Title: CCT4, T-complex protein 1 subunit delta in Macaca mulatta

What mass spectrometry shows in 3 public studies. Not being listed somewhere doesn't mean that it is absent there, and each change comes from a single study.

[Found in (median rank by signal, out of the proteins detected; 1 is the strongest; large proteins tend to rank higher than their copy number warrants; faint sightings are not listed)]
thymus [no. 380 of 6800 (1 study)]
adrenal gland [no. 390 of 7100 (1 study)]
hippocampus [no. 390 of 5800 (1 study)]
spleen [no. 470 of 6400 (1 study)]
seminal plasma [no. 240 of 1600 (1 study)]
duodenum [no. 460 of 5900 (1 study)]
hypothalamus [no. 470 of 6100 (1 study)]
cecum [no. 490 of 6500 (1 study)]
ovary [no. 400 of 4400 (1 study)]
frontal pole [no. 490 of 6000 (1 study)]
stomach [no. 530 of 6600 (1 study)]
supramarginal gyrus [no. 520 of 6200 (1 study)]
fallopian tube [no. 550 of 6400 (1 study)]
pituitary gland [no. 620 of 7200 (1 study)]
superior temporal gyrus [no. 600 of 6000 (1 study)]
ileocecum [no. 570 of 5300 (1 study)]
aortic arch [no. 590 of 4800 (1 study)]
liver [no. 620 of 4900 (1 study)]
femoral artery [no. 520 of 3500 (1 study)]
uterus [no. 620 of 4800 (1 study)]
thyroid gland [no. 660 of 5000 (1 study)]
carotid artery [no. 710 of 4500 (1 study)]
femoral vein [no. 650 of 3300 (1 study)]
skin of back [no. 840 of 5300 (1 study)]
kidney [no. 900 of 5900 (1 study)]
dorsolateral prefrontal cortex [no. 400 of 1100 (1 study)]
lung [no. 1000 of 6200 (1 study)]
pancreas [no. 960 of 5300 (1 study)]
entorhinal cortex [no. 540 of 1300 (1 study)]
primary visual cortex [no. 540 of 1200 (1 study)]
skeletal muscle [no. 710 of 2000 (1 study)]
facial skin [no. 990 of 3400 (1 study)]
heart [no. 1200 of 3300 (1 study)]